# Neurospora crassa NCU08434 5-methyltetrahydropteroyltriglutamate-homocysteine methyltransferase [Q1K8P1]

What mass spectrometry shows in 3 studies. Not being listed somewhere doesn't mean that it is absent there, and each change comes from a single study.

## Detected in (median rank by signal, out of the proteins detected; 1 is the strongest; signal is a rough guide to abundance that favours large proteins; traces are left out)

* conidia  rank 230 of 3600 (1 study)
* mycelium  rank 270 of 3600 (1 study)
* cultured cells  rank 280 of 3200 (2 studies, 210 to 350)